## Peroxisomal membrane protein PEX14 (VIT_17s0000g08410), Vitis vinifera [D7SHS0]

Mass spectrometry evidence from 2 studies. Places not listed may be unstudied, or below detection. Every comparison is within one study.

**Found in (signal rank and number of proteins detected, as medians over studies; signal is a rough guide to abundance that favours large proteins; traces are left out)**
* leaf petiole (Vitis vinifera with Grapevine red blotch virus); no. 620 of 4000 (1 study)
* leaf petiole; no. 700 of 3900 (1 study)
* leaf (Vitis vinifera with Grapevine red blotch virus); no. 1200 of 3000 (1 study)
* young leaf; no. 1100 of 2400 (1 study)
* leaf; no. 1200 of 2900 (1 study)
* young leaf (Vitis vinifera with Grapevine red blotch virus); no. 1200 of 2400 (1 study)

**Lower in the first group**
* veraison vs pre-veraison — berry mesocarp of Niagara Rosada grapevine — 2x (n=3)
* post-veraison vs pre-veraison — berry mesocarp of Niagara Rosada grapevine — 3.2x (n=3)